## MTE17.12 (Bifunctional inhibitor/lipid-transfer protein/seed storage 2S albumin superfamily protein), Arabidopsis thaliana

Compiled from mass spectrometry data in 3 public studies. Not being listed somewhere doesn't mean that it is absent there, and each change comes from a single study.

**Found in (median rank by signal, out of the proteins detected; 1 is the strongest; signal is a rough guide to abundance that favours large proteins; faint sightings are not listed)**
- seed; no. 300 of 7800 (1 study)

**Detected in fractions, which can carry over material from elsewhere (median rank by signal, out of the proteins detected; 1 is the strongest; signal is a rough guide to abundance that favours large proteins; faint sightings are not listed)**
- seed, polysomes; no. 340 of 5300 (1 study)
- seed, monosomes; no. 400 of 6300 (1 study)

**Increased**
- imbibed (48 h) vs after-ripened seeds, monosomal fraction, in seeds of Arabidopsis thaliana accession Cvi-0: 3.2× (n=3)

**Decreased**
- rof1 rof2 double mutant vs wild type, both at 22 °C, in rof1 rof2 double mutant Arabidopsis thaliana seedlings vs wild-type Arabidopsis thaliana seedlings: quantified only in WT control (n=3)